## Cecal anionic metabolites of 14-strain gnotobiotic versus germ-free mice on a fiber-free diet

Germ-free BALB/c mice were either colonized with a defined consortium of 14 human gut bacterial strains or kept germ-free, and both groups were fed a fiber-free diet for 40 days. Charged metabolites in the cecal contents were measured by capillary electrophoresis–mass spectrometry in negative ionization mode.

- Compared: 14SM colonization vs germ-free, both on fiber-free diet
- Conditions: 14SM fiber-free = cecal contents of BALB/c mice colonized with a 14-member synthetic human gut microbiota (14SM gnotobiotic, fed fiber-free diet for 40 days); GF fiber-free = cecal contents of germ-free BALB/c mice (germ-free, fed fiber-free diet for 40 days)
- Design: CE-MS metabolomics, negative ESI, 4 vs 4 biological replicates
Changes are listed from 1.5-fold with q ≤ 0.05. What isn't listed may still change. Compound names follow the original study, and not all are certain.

Of 52 compounds tested, 21 were higher and 8 lower in “14SM fiber-free” than in “GF fiber-free”.

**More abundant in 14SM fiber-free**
- Succinic acid  150×
- Propionic acid  48×
- Butyric acid  43×
- Isovaleric acid  21×
- N-Acetylglutamic acid  18×
- Malic acid  9.3×
- UMP  5.8×
- AMP  4.1×
- Tartaric acid  4×
- N-Formylmethionine  3.8×
- Malonic acid  3.7×
- Fumaric acid  3.4×
- N-Acetylglucosamine 1-phosphate  3.4×
- N-Acetylleucine  3.2×
- 2-Hydroxyglutaric acid  3.2×
- Pantothenic acid  3.1×
- 3-Hydroxybutyric acid  2.9×
- Decanoic acid  2.4×
- Glycolic acid  2.2×
- Methyl sulfate  2.2×
- 4-Methyl-2-oxopentanoic acid  1.7×

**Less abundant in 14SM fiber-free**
- Glucuronic acid  50×
- Isethionic acid  27×
- N-Acetylneuraminic acid  26×
- S-Sulfocysteine  20×
- Quinic acid  4.2×
- Uric acid  3.2×
- Gluconic acid  2.9×

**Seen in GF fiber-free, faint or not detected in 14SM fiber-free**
- Cysteine sulfinic acid  4/4 replicates

Colonization brings in the fermentation products succinate, propionate, butyrate and isovalerate, which are very low in germ-free mice. Glucuronic acid, N-acetylneuraminic acid (a terminal sugar of mucus glycans) and isethionate fall sharply, as expected when bacteria consume these host-derived substrates. Very large fold changes partly reflect near-undetectable levels in germ-free mice.